Title: Mus musculus Ang – Angiogenin

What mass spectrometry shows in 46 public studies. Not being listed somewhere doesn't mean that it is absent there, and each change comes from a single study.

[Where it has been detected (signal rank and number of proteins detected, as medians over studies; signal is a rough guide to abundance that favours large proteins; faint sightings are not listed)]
  cerebrospinal fluid | no. 320 of 1200 (2 studies, 290 to 350)
  Paneth cells (Mus musculus with Salmonella enterica) | no. 630 of 4600 (1 study)
  Paneth cells | no. 740 of 4600 (1 study)
  urine | no. 480 of 1300 (2 studies, 230 to 730)
  synovial fluid | no. 780 of 2000 (1 study)
  blood plasma | no. 740 of 1200 (2 studies, 610 to 860)
  bronchoalveolar lavage fluid | no. 680 of 1100 (1 study)
  pancreatic islets | no. 2400 of 8400 (3 studies, 2200 to 2700)
  thoracic aorta | no. 2700 of 7900 (1 study)
  brown adipose tissue | no. 2800 of 4700 (1 study)
  pancreas | no. 3700 of 7900 (1 study)
  epididymal white adipose tissue | no. 2800 of 4100 (2 studies, 1300 to 4200)
  sciatic nerve | no. 3200 of 5000 (2 studies, 2100 to 4300)
  liver | no. 3800 of 6400 (11 studies, middle half 2900 to 4300)
  MIN6 cells | no. 5200 of 8300 (1 study)
  subcutaneous adipose tissue | no. 5300 of 8700 (1 study)
  stomach | no. 5100 of 7700 (1 study)
  visceral adipose tissue | no. 5900 of 8700 (1 study)

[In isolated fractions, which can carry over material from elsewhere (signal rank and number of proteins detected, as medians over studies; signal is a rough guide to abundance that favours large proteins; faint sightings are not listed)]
  blood serum, depleted of abundant proteins | no. 54 of 1700 (2 studies, 53 to 54)
  dermal fibroblasts, culture medium | no. 94 of 440 (1 study)
  8661 pancreatic cancer cells, culture medium | no. 780 of 2600 (1 study)

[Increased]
  blood plasma of haptoglobin-knockout mice | 5 days after Trypanosoma brucei brucei infection vs before infection, in haptoglobin-knockout mice | quantified only in Hp-/-, infected (n=4)
  blood plasma of C57BL/6 (Black) mice | 12 days after Trypanosoma brucei brucei infection vs before infection, in control Black mice | 2.8x (n=3)
  blood plasma of haptoglobin-knockout mice | 12 days after Trypanosoma brucei brucei infection vs before infection, in haptoglobin-knockout mice | 4.1x (n=3)
  blood serum of adult male C57BL/6JCrl mice | adenine-induced chronic kidney disease vs control diet, both vehicle-treated | 3.3x (n=5)
  cerebrospinal fluid of mice | 18 months vs 3 months of age, A30P transgenic | 1.8x (n=6)
  tibial cortical bone of adult male C57BL/6JCrl mice with bone marrow removed | adenine-induced chronic kidney disease vs control diet, both vehicle-treated | 3.4x (n=5)
  kidney of male mice | ischemia-reperfusion injury vs sham, both on control diet | 3.1x (n=3)
  kidney of male mice | ischemia-reperfusion injury vs sham, both on methionine-deprived diet | 3.4x (n=3)
  livers of adult female mice after 24 h fasting | hepatocyte Tsc1 knockout with RagA GTP vs wild type | 1.5x (n=4)
  liver of adult male CD2F1 mice | C26 tumour-bearing cachexia vs PBS control, both vehicle-treated | 7.2x (n=4)
  pancreas of mice | cerulein-induced acute pancreatitis vs sham | 2.5x (n=6)
  pancreatic islets of female mice | beta-cell Vps41 knockout vs floxed control | 4.1x (n=3)
  24 h urine collections from adult LRP2(fl/fl);apoE-Cre mice | proximal tubule megalin deletion vs Cre-negative control, before cardiac arrest and CPR | 45x (n=2)

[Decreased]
  serum-free conditioned medium of mouse RAW264.7 macrophage cells | DMXAA (4 h) vs DMSO | 2.9x (n=3)
  superior mesenteric artery of 14-week-old mice | smooth muscle-specific LRP1 knockout vs wild type | quantified only in wild type (n=4)

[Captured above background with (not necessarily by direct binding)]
  lysosome immunoprecipitates from liver of adult mice | LysoTag (L+) lysosome IP vs control (L-) IP | 37x (n=3)

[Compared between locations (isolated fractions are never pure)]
  Mus musculus nuclear extract | kidney vs liver, ZT7 | 1.8x lower (n=3)
  Mus musculus nuclear extract | lung vs liver, ZT10 | 2.8x lower (n=3)